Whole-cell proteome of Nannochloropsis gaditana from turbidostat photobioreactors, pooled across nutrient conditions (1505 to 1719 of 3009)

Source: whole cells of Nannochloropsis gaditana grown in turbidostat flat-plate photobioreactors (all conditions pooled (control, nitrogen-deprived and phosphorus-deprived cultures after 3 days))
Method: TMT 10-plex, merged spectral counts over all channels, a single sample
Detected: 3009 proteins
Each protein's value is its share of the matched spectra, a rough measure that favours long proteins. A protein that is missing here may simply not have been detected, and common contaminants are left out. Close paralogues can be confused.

gene	accession	protein	amount (%)
Naga_100140g8	W7TEG4	Methyltransferase	0.017
Naga_100062g25	W7TC69	Cdc37 protein	0.017
Naga_100041g30	W7TC40	Aspartate aminotransferase	0.017
Naga_100043g39	W7T9U6	Sel-1 suppressor of lin-12-like 2	0.017
Naga_100293g3	W7T8W4	Splicing arginine serine-rich 1 9	0.017
Naga_100051g33	W7T4A1	Arabinose 5-phosphate isomerase	0.017
rpo	K9ZW88	DNA-directed RNA polymerase subunit	0.017
NGA_0419000	K8Z737	Mitochondrial phosphate carrier protein	0.017
NGA_0726600	K8YZF7	Rrna methyltransferase	0.017
NGA_0249310	K8YNM6	Wd repeat-containing protein	0.017
Naga_100100g11	W7UCI0	Phosphate phosphoenolpyruvate translocator	0.017
NGATSA_3027300	I2CRG5	Mrna turnover 4-like protein	0.017
NGATSA_3012000	I2CP21	Plant synaptotagmin	0.017
Naga_100031g12	W7U0D9	Myb domain-containing protein	0.017
Naga_100072g7	W7TJD8	Atp-dependent rna helicase ddx1	0.017
Naga_100004g26	W7TM21	Cop9 signalosome complex subunit 3	0.017
Naga_100010g64	W7TUI3	Bifunctional dethiobiotin synthetase adenosylmethionine-8-amino-7-oxononanoate aminotransferase	0.016
Naga_100851g1	W7TS52	Proteasome subunit alpha type	0.016
Naga_100046g20	W7U354	Nad dependent steroid dehydrogenase-like protein	0.016
Naga_100347g3	W7TRZ4	Uncharacterized protein	0.016
Naga_100002g93	W7TRB1	Polyketide cyclase/dehydrase	0.016
PSP	W7TP32	Phosphoserine phosphatase	0.016
Naga_100002g131	W7TNP1	Prefoldin	0.016
GSS	W7TMH0	Glutathione synthetase	0.016
CRB1m	W7TM52	Circadian rna-binding protein chlamy 1 subunit c1	0.016
Naga_100075g16	W7TKR0	Transcription intermediary factor 1-alpha	0.016
Naga_101315g2	W7TJ35	Uncharacterized protein	0.016
Naga_100082g24	W7TCI2	Rrna biogenesis protein rrp5	0.016
Naga_100030g52	W7TBM7	Developmentally regulated gtp binding protein 1	0.016
Naga_102031g1	W7T6T5	Initiation factor eIF-4 gamma, MA3	0.016
Naga_100011g85	W7T628	Ubiquitin domain-containing protein	0.016
Naga_100159g15	W7T4D8	Beta adaptin	0.016
Naga_101314g1	W7T1T4	Uncharacterized protein	0.016
Naga00085	K9ZX55	Uncharacterized protein	0.016
Naga_100160g7	W7TQZ7	Conserved oligomeric Golgi complex subunit 1	0.016
Naga_100002g64	W7U767	Uncharacterized protein	0.016
Naga_102088g1	W7TVZ9	Uncharacterized protein	0.016
Naga_100505g1	W7TLX3	Uncharacterized protein	0.016
Naga_100388g1	W7U6L7	Peptidyl-prolyl cis-trans isomerase	0.016
Naga_100034g45	W7U488	Uncharacterized protein	0.016
Naga_100122g12	W7TWJ4	Cupin, RmlC-type	0.016
SmB	W7TUE2	Small nuclear ribonucleoprotein associated protein b	0.016
Naga_100532g3	W7TU87	Glutaredoxin-like protein	0.016
Naga_100044g9	W7TPS2	Enhancer of rudimentary homolog	0.016
Naga_100011g62	W7TP71	SWAP/Surp	0.016
Naga_100004g25	W7TME4	ER membrane protein complex subunit 10	0.016
Naga_100075g22	W7TCQ3	Uncharacterized protein	0.016
Naga_100912g2	W7TWQ6	Uncharacterized protein	0.016
Naga_100040g15	W7TAH2	Uroporphyrinogen-iii synthase	0.016
citE	W7T1J4	Citrate lyase beta subunit	0.016
NGA_0726700	K8Z8S2	Uncharacterized protein	0.016
NGA_0208801	K8Z5T5	Uncharacterized protein	0.016
Naga_100020g58	W7TUH2	aspartate carbamoyltransferase	0.016
CNOT7_8	K8YSH1	CCR4-NOT transcription complex subunit 7/8	0.016
Naga_100021g3	W7TYW8	Arsenite methyltransferase	0.016
EIF3G	K8Z8D6	Translation initiation factor 3 subunit G	0.016
Naga_100002g104	W7U770	Nadh-ubiquinone oxidoreductase subunit	0.016
NGATSA_3027000	I2CNZ1	THO complex subunit 2	0.016
Naga_100021g12	W7TFI9	Trna-dihydrouridine synthase a	0.016
DARS	K8YYM7	Aspartyl-tRNA synthetase	0.016
Naga_100049g28	W7TXG4	Pyridoxamine 5-phosphate oxidase	0.016
Naga_101420g2	W7TY39	Peptide methionine sulfoxide reductase	0.016
Naga_100006g52	W7U1D8	CRAL-TRIO domain protein	0.016
Naga_100097g9	W7U2E7	Plastid lipid associated protein	0.016
Naga_100109g14	W7U666	Uncharacterized protein	0.016
PIN1	K8Z744	Peptidyl-prolyl cis-trans isomerase	0.016
Naga_100083g12	W7U9H1	Mannosyltransferase	0.016
Naga_100026g21	W7UBK5	Tho complex subunit 5	0.016
Naga_100026g57	W7UBQ1	Pyrroline-5-carboxylate reductase	0.016
Naga_100468g4	W7T3A7	TatA-like sec-independent protein translocator subunit	0.016
Naga_100237g3	W7U3W1	Retinol dehydrogenase 14	0.016
NGA_0266502	W7T834	Uncharacterized protein	0.016
SPCS2	K8YV93	Signal peptidase complex subunit 2	0.016
NGATSA_3025900	I2CRF0	Calcyclin binding protein	0.016
NGA_0241220	K8Z3J4	Argonaute 1	0.016
NGA_2093620	K8Z6S8	Dynamin-like protein	0.016
Naga_100021g16	W7TQK9	Mitotic checkpoint protein bub3	0.016
NGA_0206000	K8Z8U2	Oxidoreductase domain protein	0.016
TUBB	W7TYG7	Tubulin beta chain	0.016
NGA_0496600	W7TUN0	Ubiquitin carboxyl-terminal hydrolase	0.016
Naga_100199g10	W7TNY9	Glutathione transferase	0.016
Naga_100046g19	W7TUB0	Lipase family protein	0.016
Naga_100097g16	W7TTI2	Lysophospholipase-like protein	0.016
Naga_100002g70	W7TRD9	Vacuolar protein sorting-associated protein 13 family protein	0.016
Naga_100859g1	W7TQ85	Carboxypeptidase taq	0.016
Naga_100036g28	W7TPZ5	Lysosomal pro-x	0.016
Naga_100044g17	W7TPT4	Estradiol 17-beta-dehydrogenase 12	0.016
NFS	W7TNL7	Cysteine desulfurase	0.016
Naga_100005g19	W7THD1	Translation initiation factor if-1	0.016
Naga_100016g78	W7TNL1	Barwin-like endoglucanase	0.016
Alb3	W7TN75	Membrane insertion protein, OxaA/YidC	0.016
Naga_100298g9	W7TMX0	Snf1-related protein kinase catalytic subunit alpha kin10	0.016
Naga_100584g5	W7TMR2	3-oxoacid transferase 1	0.016
Naga_100239g8	W7TLV6	Peptidase, FtsH	0.016
Naga_100019g52	W7TL97	Uncharacterized protein	0.016
Naga_100360g3	W7TV30	Beta--endoglucanase	0.016
Naga_100015g5	W7TVQ8	Letm1 and ef-hand domain-containing mitochondrial-like protein	0.016
Naga_100049g11	W7TWM4	SnoaL-like domain-containing protein	0.016
Naga_100087g16	W7TZ97	Component of the counting factor complex	0.016
Naga_100054g12	W7TZI8	Uv excision repair protein	0.016
Naga_100001g136	W7U1S3	Uncharacterized protein	0.016
TAL2	W7U655	Threonine dehydratase	0.016
Naga_100004g99	W7U6A7	Lipid droplet surface protein	0.016
Naga_100009g21	W7U6V8	AarF domain-containing protein kinase	0.016
Naga_100389g3	W7U838	Atp binding protein	0.016
Naga_100017g80	W7UA02	Putative peroxisomal protein pox18	0.016
Naga_100035g43	W7UAH1	Fatty-acid-ligase fadd9	0.016
Naga_100013g54	W7UC07	Methionine aminopeptidase 1	0.016
Naga_100003g79	W7UC14	Ubiquitin-conjugating enzyme catalytic domain protein	0.016
Naga_100162g8	W7TFF7	Rhodanese domain protein	0.016
NGA_0358500	K8Z421	Kinesin-like protein	0.016
SNU13	K8YVC8	U4/U6 small nuclear ribonucleoprotein SNU13	0.016
GGT	W7TJT7	Gamma-glutamyltranspeptidase	0.016
Naga_100490g4	W7TNU1	Cyanate hydratase	0.016
Naga_100213g2	W7TDY4	26s proteasome non-atpase regulatory subunit 9	0.016
GPD	W7TAY6	Glycerol-3-phosphate dehydrogenase	0.016
Naga_100029g35	W7TT06	Nadph--cytochrome p450 reductase	0.016
Naga_100017g9	W7TRG2	Myosin-like protein	0.016
Naga_100005g125	W7TPM6	Cation-transporting ATPase	0.016
Naga_100120g10	W7TLW2	Very long-chain acyl-synthetase isoform 1	0.016
Naga_100027g42	W7TKG8	Arginase	0.016
Naga_100263g3	W7TIK3	Multidrug pheromone mdr abc transporter family	0.016
Naga_100208g8	W7T793	Conserved uncharacterized protein	0.016
Naga_100050g16	W7U1F2	Cyclin delta-3	0.016
rs14	K9ZXN7	30S ribosomal protein S14, chloroplastic	0.016
NGATSA_3008400	I2CPC9	Anoctamin-8-like protein	0.016
NGATSA_3009500	I2CQV4	Large ribosomal subunit protein bL12 C-terminal domain-containing protein	0.016
Naga_100174g2	W7TK89	Rna-binding protein	0.016
NGA_0392700	K8YS52	ATP-dependent Clp protease proteolytic subunit	0.016
PyEG	W7T0C6	Endoglucanase	0.016
Naga_100005g2	W7TXI8	Potassium channel skor	0.016
Naga_100049g7	W7TG07	Uncharacterized protein	0.016
Naga_100002g125	W7U772	SOUL heme-binding protein	0.016
NGA_0194301	W7TT69	Bromodomain containing protein	0.016
Naga_100057g19	W7T8I3	Dynamin like protein	0.016
Naga_100065g7	W7TE32	Uncharacterized protein	0.016
Naga_100023g55	W7T6H0	Threonine aldolase	0.016
Naga_100077g14	W7T8N9	Cleavage stimulation factor subunit 3	0.016
rps12	K9ZVC5	30S ribosomal protein S12, chloroplastic	0.016
NGA_0474200	K8YVF9	Peptidase s9 prolyl oligopeptidase	0.016
Naga_100290g1	W7T6B0	Uncharacterized protein	0.016
NGA_0623900	K8YSR8	Uncharacterized protein	0.016
Naga_100247g7	W7UAJ0	4-diphosphocytidyl-2c-methyl-d-erythritol kinase	0.016
Naga_100013g51	W7U430	Uncharacterized protein	0.016
Naga_100013g73	W7U3Z2	C transferase	0.016
Naga_100304g5	W7U2R1	Uncharacterized protein	0.016
Naga_100251g7	W7TZ05	Putative membrane permease	0.016
ISPF	K8YUB0	2-C-methyl-D-erythritol 2,4-cyclodiphosphate synthase	0.014
NGA_0382800	W7TWZ4	Thioredoxin-like protein 1	0.014
NGATSA_3053200	I2CSD1	Flagellar adenylate kinase	0.014
NGATSA_3051200	I2CSB6	Small nuclear ribonucleoprotein D3	0.014
NGATSA_3024200	I2CRD0	Peptidyl-prolyl cis-trans fkbp-type	0.014
NGATSA_3014400	I2CR14	Peptidyl prolyl cis trans isomerase like protein	0.014
NGATSA_3030000	I2CPJ8	Fam188a-like protein	0.014
NGATSA_3002700	I2CP96	Rna binding motif protein 39b	0.014
Naga_100007g28	W7U8J6	Transmembrane 9 superfamily member	0.014
Naga_100863g2	W7TMM3	Mitochondrial inner membrane translocase subunit Tim17/Tim22/Tim23/peroxisomal protein PMP24	0.014
Naga_100044g34	W7TLV2	Ubiquitin family protein	0.014
Naga_100053g37	W7TAC8	Uncharacterized protein	0.014
Naga_100026g37	W7UBT2	Sorting nexin-16	0.014
NGA_0399000	K8YRF0	Uncharacterized protein	0.014
NGA_0482100	K8YVG7	Uncharacterized protein	0.014
Naga_102870g1	W7TQ27	Uncharacterized protein	0.014
Naga_100029g30	W7TQ70	NADH:ubiquinone oxidoreductase, ESSS subunit	0.014
Naga_100004g151	W7U5Y2	Ferredoxin	0.014
NGA_0180800	K8Z8T8	Phenylalanyl-trna synthetase alpha chain	0.014
Naga_100012g22	W7T3T7	Small nuclear ribonucleoprotein Sm D1	0.014
Naga_102025g1	W7TES0	Heat shock protein 101	0.014
NGA_0452600	W7TUZ5	Fructosamine 3 kinase	0.014
Naga_100092g13	W7TX55	Anthranilate phosphoribosyltransferase	0.014
Naga_100003g20	W7U338	Eukaryotic translation initiation factor 3 subunit K	0.014
Naga_100080g21	W7U340	Polyphosphoinositide binding protein ssh2	0.014
Naga_100125g18	W7U406	Uncharacterized protein	0.014
Naga_100267g2	W7U535	Histone deacetylase superfamily protein	0.014
Naga_100199g9	W7U7N3	Cdp-diacylglycerol-inositol 3-phosphatidyltransferase	0.014
Naga_100007g34	W7U8C7	Serine racemase	0.014
Naga_100007g118	W7U8S2	Uncharacterized protein	0.014
Naga_100042g31	W7U9D0	Uncharacterized protein	0.014
Naga_100006g25	W7U9F9	Beta-lactamase/transpeptidase-like protein	0.014
Naga_100017g61	W7UAK4	Family s49	0.014
EIF6	W7UBL7	Eukaryotic translation initiation factor 6	0.014
Naga_100035g31	W7UAV1	Uncharacterized protein	0.014
APM4	W7U403	Ap-1 complex subunit mu-1-like isoform 1	0.014
Naga_100100g2	W7U3Y1	Uncharacterized protein	0.014
Naga_100013g44	W7TTE9	Transmembrane protein	0.014
Naga_100674g4	W7T0T8	Protein disulfide-isomerase a3	0.014
Naga_100018g17	W7TTB2	50s ribosomal protein l19	0.014
Naga_100301g5	W7TE24	HAD-like domain protein	0.014
Naga_100082g13	W7TA95	Transmembrane protein	0.014
PTOX	W7T7A6	Immutans protein	0.014
rpl32	K9ZVG2	50S ribosomal protein L32, chloroplastic	0.014
NGA_0126900	W7T3F9	Esterase lipase thioesterase family protein	0.014
NGA_0482300	W7TUX1	Rubredoxin-type fe 4 protein	0.014
CTSD	W7T5I4	Cathepsin D	0.014
SNRPB2	W7TAM0	U2 small nuclear ribonucleoprotein B	0.014
Naga_100008g137	W7TX03	Cytochrome class i	0.014
K8YQD6	K8YQD6		0.014
NGATSA_3006100	I2CQS1	Metallophosphoesterase domain-containing protein 1	0.014
NGATSA_3037100	I2CPM9	Amine oxidase	0.014
Naga_101190g1	W7TP48	Uncharacterized protein	0.014
bor1	W7U1B6	Anion exchanger family	0.014
Naga_100205g3	W7U0N1	Glycosyl udp-glucuronosyltransferase	0.014
Naga_100073g6	W7U033	Transmembrane protein	0.014
Naga_100013g93	W7TWN8	Uncharacterized protein	0.014
Naga_100307g6	W7T4H3	Uncharacterized protein	0.014
Rds3	W7T620	Phd finger-like domain-containing protein 5a	0.014
Naga_100740g1	W7T7Q5	Uncharacterized protein	0.014
Naga_100053g39	W7TAD4	Regulator of chromosome condensation/beta-lactamase-inhibitor protein II	0.014
Naga_100027g27	W7TAD9	Stearoyl-desaturase 5	0.014
Naga_100235g9	W7TAK6	Uncharacterized protein	0.014
Naga_101057g2	W7TBY3	Uncharacterized protein	0.014
Naga_101274g2	W7TC08	Transmembrane protein	0.014
Naga_100049g3	W7TDK8	Uncharacterized protein	0.014
Naga_100068g6	W7TFX6	Uncharacterized protein	0.014
Naga_100558g3	W7TG89	AB hydrolase-1 domain-containing protein	0.014